== Glutaric acid ==

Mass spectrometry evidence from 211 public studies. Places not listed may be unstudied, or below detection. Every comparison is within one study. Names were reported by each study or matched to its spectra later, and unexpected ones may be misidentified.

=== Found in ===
blood plasma (Homo sapiens) — 22 studies
blood serum (Mus musculus) — 18 studies
blood serum (Homo sapiens) — 15 studies
liver (Mus musculus) — 15 studies
feces (Homo sapiens) — 9 studies
urine (Homo sapiens) — 7 studies
blood plasma (Mus musculus) — 6 studies
feces (Mus musculus) — 5 studies
cecal contents (Mus musculus) — 5 studies
heart (Mus musculus) — 4 studies
skeletal muscle (Bos taurus) — 3 studies
saliva (Homo sapiens) — 3 studies
kidney (Mus musculus) — 3 studies
liver (Rattus norvegicus) — 3 studies
whole body (Drosophila melanogaster) — 2 studies
cultured cells (Escherichia coli) — 2 studies
liver (Homo sapiens) — 2 studies
cerebellum (Homo sapiens) — 2 studies
leaf (Lactuca sativa) — 2 studies
CD8 T cells (Mus musculus) — 2 studies
lung (Mus musculus) — 2 studies
heart ventricle (Mus musculus) — 2 studies
cecum (Mus musculus) — 2 studies
heart (Rattus norvegicus) — 2 studies
right ventricle (Rattus norvegicus) — 2 studies
feces (microbial community with Homo sapiens) — 2 studies
cultured cells (Acinetobacter johnsonii) — 1 study
cultured cells (Acinetobacter radioresistens) — 1 study
eggs (Aedes albopictus) — 1 study
whole animal (Aphaenogaster picea) — 1 study
seedling (Arabidopsis thaliana) — 1 study
shoot (Arabidopsis thaliana) — 1 study
inflorescence (Arabidopsis thaliana) — 1 study
leaf (Arabidopsis thaliana) — 1 study
root (Arabidopsis thaliana) — 1 study
edible part (Beta vulgaris) — 1 study
blood plasma (Bos taurus) — 1 study
uterine fluid (Bos taurus) — 1 study
aortic endothelial cells (Bos taurus) — 1 study
hypocotyl explant (Brassica napus) — 1 study
cultured cells (Breviolum minutum) — 1 study
whole animal (Caenorhabditis elegans) — 1 study
cultured cells (Candida albicans) — 1 study
duodenum (Canis lupus familiaris) — 1 study
ileum (Canis lupus familiaris) — 1 study
colon (Canis lupus familiaris) — 1 study
rectum (Canis lupus familiaris) — 1 study
blood serum (Canis lupus familiaris) — 1 study
whole larvae (Centroptilum triangulifer) — 1 study
protonema (Ceratodon purpureus) — 1 study
edible part (Cicer arietinum) — 1 study
larva (Danio rerio) — 1 study
edible part (Daucus carota) — 1 study
head (Drosophila melanogaster) — 1 study
whole body (Drosophila pseudoobscura) — 1 study
whole body (Drosophila sechellia) — 1 study
whole body (Drosophila simulans) — 1 study
biofilm (Escherichia coli) — 1 study
feces (Felis catus) — 1 study
edible part (Fragaria x ananassa) — 1 study
edible part (Glycine max) — 1 study
cerebrospinal fluid (Homo sapiens) — 1 study
keratinocytes (Homo sapiens) — 1 study
sputum (Homo sapiens) — 1 study
pancreatic cyst fluid (Homo sapiens) — 1 study
pluripotent stem cells (Homo sapiens) — 1 study
K562 cells (Homo sapiens) — 1 study
breast milk (Homo sapiens) — 1 study
blood serum (Homo sapiens with Plasmodium falciparum) — 1 study
feces (Homo sapiens with microbial community) — 1 study
jejunum lumen (Homo sapiens) — 1 study
xenograft tumor (Homo sapiens with Mus musculus) — 1 study
HOG cells (Homo sapiens) — 1 study
neutrophils (Homo sapiens) — 1 study
fallopian tube epithelial cells (Homo sapiens) — 1 study
ovarian cancer cells (Homo sapiens) — 1 study
amniotic fluid (Homo sapiens) — 1 study
inferior temporal gyrus (Homo sapiens) — 1 study
HEK293 cells (Homo sapiens) — 1 study
HEK293T cells (Homo sapiens) — 1 study
red blood cells (Homo sapiens) — 1 study
red blood cells (Homo sapiens with Babesia divergens) — 1 study
cecal contents (Mesocricetus auratus) — 1 study
juvenile (Metacarcinus magister) — 1 study
blood plasma (Mirounga angustirostris) — 1 study
cultured cells (Mortierella alpina) — 1 study
colonized wood (Mucidula mucida with Fagus sylvatica) — 1 study
bone marrow (Mus musculus) — 1 study
feces (Mus musculus with Bacteroides acidifaciens) — 1 study
feces (Mus musculus with Clostridia) — 1 study
feces (Mus musculus with Escherichia coli) — 1 study
NIH-3T3 cells (Mus musculus) — 1 study
glioblastoma neurospheres (Mus musculus) — 1 study
placenta (Mus musculus) — 1 study
cecal contents (Mus musculus with Clostridioides difficile) — 1 study
blood serum (Mus musculus with Pseudomonas aeruginosa) — 1 study
kidney cortex (Mus musculus) — 1 study
bone marrow-derived macrophages (Mus musculus) — 1 study
cecal contents (Mus musculus with Bacteroides thetaiotaomicron with Clostridium sporogenes with Escherichia coli) — 1 study
cecal contents (Mus musculus with Bacteroides thetaiotaomicron with Clostridium sporogenes with Escherichia coli with Clostridioides difficile) — 1 study
blood plasma (Mus musculus with Plasmodium chabaudi) — 1 study
podocytes (Mus musculus) — 1 study
brown adipose tissue (Mus musculus) — 1 study
cecum (Mus musculus with Escherichia coli) — 1 study
cecum (Mus musculus with microbial community) — 1 study
skeletal muscle (Mus musculus) — 1 study
subcutaneous adipose tissue (Mus musculus) — 1 study
spleen (Mus musculus) — 1 study
urine (Mus musculus) — 1 study
cecal contents (Mus musculus with Eggerthella lenta) — 1 study
large intestine contents (Mus musculus) — 1 study
large intestine contents (Mus musculus with Eggerthella lenta) — 1 study
small intestine contents (Mus musculus) — 1 study
small intestine contents (Mus musculus with Eggerthella lenta) — 1 study
dorsal root ganglion (Mus musculus) — 1 study
cultured kidney cells (Mus musculus) — 1 study
colon contents (Mus musculus) — 1 study
small intestine (Mus musculus) — 1 study
colon mucosa (Mus musculus) — 1 study
extraocular muscle (Mus musculus) — 1 study
quadriceps muscle (Mus musculus) — 1 study
feces (Mus musculus with Limosilactobacillus reuteri) — 1 study
bronchoalveolar lavage fluid (Mus musculus) — 1 study
colon (Mus musculus) — 1 study
extensor digitorum longus muscle (Mus musculus) — 1 study
soleus muscle (Mus musculus) — 1 study
lung tumor-derived cell lines (Mus musculus) — 1 study
3T3-L1 cells (Mus musculus) — 1 study
splenic Tfh cells (Mus musculus) — 1 study
edible part (Musa acuminata) — 1 study
edible part (Ocimum basilicum) — 1 study
edible part (Olea europaea) — 1 study
leaf (Oryza sativa) — 1 study
grain (Oryza sativa) — 1 study
rumen fluid (Ovis aries) — 1 study
edible part (Phaseolus vulgaris) — 1 study
leaf (Populus tremula x Populus tremuloides) — 1 study
edible part (Prunus persica) — 1 study
amniotic fluid (Rattus norvegicus) — 1 study
blood serum (Rattus norvegicus) — 1 study
hippocampus (Rattus norvegicus) — 1 study
lung (Rattus norvegicus) — 1 study
brown adipose tissue (Rattus norvegicus) — 1 study
white adipose tissue (Rattus norvegicus) — 1 study
urine (Rattus norvegicus) — 1 study
kidney (Rattus norvegicus) — 1 study
right atrium (Rattus norvegicus) — 1 study
blood plasma (Rattus norvegicus) — 1 study
ovary (Solanum lycopersicum) — 1 study
blood plasma (Sorex araneus) — 1 study
edible part (Spinacia oleracea) — 1 study
cultured cells (Staphylococcus aureus) — 1 study
feces (Sus scrofa) — 1 study
feces (Sus scrofa with Escherichia coli) — 1 study
cultured cells (Symbiodinium microadriaticum) — 1 study
blood plasma (Tamiasciurus hudsonicus) — 1 study
tadpole (Xenopus tropicalis) — 1 study
tail (Xenopus tropicalis) — 1 study
endosperm (Zea mays) — 1 study
kernel (Zea mays) — 1 study
edible part (Zea mays) — 1 study
gut (microbial community with Mus musculus) — 1 study
small intestine contents (microbial community with Mus musculus) — 1 study
cecal contents (microbial community with Mus musculus) — 1 study
stromatolite mat (microbial community) — 1 study
dental plaque (microbial community with Homo sapiens) — 1 study
feces (microbial community with Mus musculus) — 1 study
feces (microbial community with Canis lupus familiaris) — 1 study
cultured cells (microbial community) — 1 study

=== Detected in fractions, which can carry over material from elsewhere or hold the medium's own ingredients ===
cultured cells, culture medium (Escherichia coli) — 2 studies
cultured cells, culture medium (Acinetobacter johnsonii) — 1 study
cultured cells, culture medium (Acinetobacter radioresistens) — 1 study
cultured cells, ethyl acetate extract of culture broth (Escherichia coli) — 1 study
BeWo cells, culture medium (Homo sapiens) — 1 study
erythrocyte culture medium, culture medium (Homo sapiens) — 1 study
erythrocyte culture medium, culture medium (Homo sapiens with Babesia divergens) — 1 study
lymphoblastoid cell lines, culture medium (Homo sapiens) — 1 study
brain, tissue homogenate supernatant (Mus musculus with Staphylococcus aureus) — 1 study
galea, tissue homogenate supernatant (Mus musculus with Staphylococcus aureus) — 1 study
periprosthetic tissue, tissue homogenate supernatant (Mus musculus with Staphylococcus aureus) — 1 study
reactor water, culture medium (microbial community) — 1 study

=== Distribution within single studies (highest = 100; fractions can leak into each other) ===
Canis lupus familiaris: rectum 100, colon 46, ileum 32, duodenum 13

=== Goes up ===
mouse 3T3-L1 cells; dimethyl-α-KG vs none, Idh3b siRNA, day 7 of differentiation: 1.6x (n=3)
blood plasma of fasting northern elephant seals; 120 min vs 0 min of insulin infusion, late fasting: 1.6x (n=5)
serum of male student race-walking athletes; immediately after race walk vs before race walk: 1.8x (n=19)
cecal content of cefoperazone-treated adult C57BL/6 mice; 30 h after C. difficile challenge vs before challenge: 2.8x (n=7)
cecum content of 12-week-old mice; simplified microbiota colonization vs germ-free: 3.1x (n=8)
cecum content of 12-week-old mice; SPF microbiota colonization vs germ-free: 9.5x (n=7)
cecal contents of BALB/c mice colonized with a 14-member synthetic human gut microbiota; fiber-rich vs fiber-free diet, both colonized with 14SM: 11x (n=4)
cecal contents of BALB/c mice colonized with a 14-member synthetic human gut microbiota vs cecal contents of germ-free BALB/c mice; 14SM colonization vs germ-free, both on fiber-rich diet: 15x (n=4)
stool of people with primary Clostridioides difficile infection; week 4 vs week 1 after diagnosis: 2.1x (n=36)
human HCT-116 colorectal cancer cells; paclitaxel (24 h) vs untreated: 1.5x (n=4)
human HEK293T cells; SDHB knockout vs wild type: 5x (n=6)
human HEK293T cells; UQCRC1 knockout vs wild type: 11x (n=6)
leaves of in vitro cultured hybrid aspen T89 shoots; 2.0% PEG6000 vs no PEG6000 in AtGolS2 line 5: 5.6x (n=5)
liver of mice; chronic 1% CCl4 vs olive oil control: 1.8x (n=6)
liver of mice; chronic 5% CCl4 vs olive oil control: 1.7x (n=6)
liver of mice; chronic 10% CCl4 vs olive oil control: 2x (n=6)
liver of mice; acute 1% CCl4 vs olive oil control: 2.8x (n=6)
liver of adult female BALB/c mice; 4T1 breast cancer (14 days) vs sham, in wild type: 2.4x (n=5)
liver of adult mice with AAV-mediated hepatocyte Cox10 deletion or floxed controls; Cox10 knockout vs Cox10 floxed control: 5.2x (n=5)
liver of adult male C57BL/6J mice; 24 h fasted vs fed, both saline-treated: 3.1x (n=4)
liver of adult male C57BL/6 mice; daytime feeding vs night feeding, collected at ZT11: 3.8x (n=3)
periprosthetic tissue homogenate supernatant from C57BL/6J mice with S. aureus prosthetic joint infection; day 14 vs day 3 post-infection: 3.1x (n=5)
right ventricular free wall of adult male rats; monocrotaline with vehicle vs control: 2.2x (n=10)
uterine fluid of Holstein dairy cows; cows with metritis vs matched cows without metritis, on the day of metritis diagnosis: 2.4x (n=52)

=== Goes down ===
mouse 3T3-L1 cells; MDI differentiation day 2 vs undifferentiated: 2.5x (n=3)
mouse 3T3-L1 cells; MDI differentiation day 4 vs undifferentiated: 2.1x (n=3)
mouse 3T3-L1 cells; MDI differentiation day 8 vs undifferentiated: 3.6x (n=3)
biofilms of Escherichia coli grown for 72 h in CFA medium; 0.25% MgSO4 vs 0.01% MgSO4: 2.6x (n=5)
biofilms of Escherichia coli grown for 72 h in CFA medium; 0.40% MgSO4 vs 0.01% MgSO4: 3.5x (n=5)
biofilms of Escherichia coli grown for 72 h in CFA medium; 0.50% MgSO4 vs 0.01% MgSO4: 2.9x (n=5)
plasma of patients with COVID-19; during COVID-19 vs before COVID-19 diagnosis: 1.5x (n=86)
serum of children; Plasmodium falciparum malaria vs before infection: 3.2x (n=99)
serum of adult male C57BL/6J mice; offspring high-fat diet vs control diet, mothers on control diet: 1.6x (n=7)
cecal contents of adult C57BL/6 mice; streptomycin treatment vs untreated: 3x (n=4)
cecal contents of gnotobiotic Swiss Webster mice colonized with B. thetaiotaomicron, C. sporogenes and E. coli; wild-type C. difficile R20291 infection vs uninfected: 2.2x (n=4)
cecal contents of gnotobiotic Swiss Webster mice colonized with B. thetaiotaomicron, C. sporogenes and E. coli; wild-type vs toxin-deficient C. difficile R20291 infection: 1.9x (n=5)
caecal contents of adult male conventional C57BL/6J mice; restraint stress (collected immediately) vs naive: 1.6x (n=7)
luminal contents of the cecum of C57BL/6 mice; amoxicillin vs vehicle: 13x (n=6)
luminal contents of the colon of C57BL/6 mice; amoxicillin vs vehicle: 7x (n=5)
cells of Staphylococcus aureus hVISA strain MM66; VISA mutant 3 vs parent strain MM66: quantified only in MM66 parent (n=3)
luminal contents of the distal small intestine of C57BL/6 mice; amoxicillin vs vehicle: 1.6x (n=6)
feces of germ-free C57BL/6 mice; Clostridia consortium colonization vs germ-free: 2.1x (n=4)
feces of germ-free C57BL/6 mice; Escherichia coli colonization vs germ-free: 3.7x (n=3)
feces of healthy adult domestic shorthair cats; clindamycin with placebo (days 26-28) vs baseline: 6.3x (n=8)
feces of healthy adult domestic shorthair cats; clindamycin with synbiotic (days 26-28) vs baseline: 2.8x (n=8)
feces of healthy adult domestic shorthair research cats; clindamycin with placebo (end of 21-day treatment) vs baseline: 4x (n=4)
heart tissue of mice; SLU-PP-915 vs vehicle, both after transverse aortic constriction: 2.8x (n=5)
heart of adult male C57BL/6 mice; daytime feeding vs night feeding, collected at ZT23: 2.4x (n=3)
human HOG oligodendroglioma cells expressing empty vector; BAY 2402234 vs DMSO, in empty-vector cells: 1.6x (n=8)
human HOG oligodendroglioma cells expressing IDH1 R132H; BAY 2402234 vs DMSO, in IDH1 R132H cells: 1.7x (n=8)
human K562 cells; 1000 nM methotrexate (24 h) vs vehicle: 1.5x (n=10)
liver of adult male C57BL/6J mice; CSF1-Fc vs saline, both after 24 h fast: 1.6x (n=4)
right ventricular free wall of adult male rats; SC144 vs vehicle, both in monocrotaline rats: 2.2x (n=10)
whole Caenorhabditis elegans worms; fasting for 4 hours vs fed ad libitum: 6.4x (n=3)

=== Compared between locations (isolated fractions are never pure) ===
Mus musculus tissue homogenate supernatant; galea vs brain, day 3 post-infection: 1.6x lower (n=5)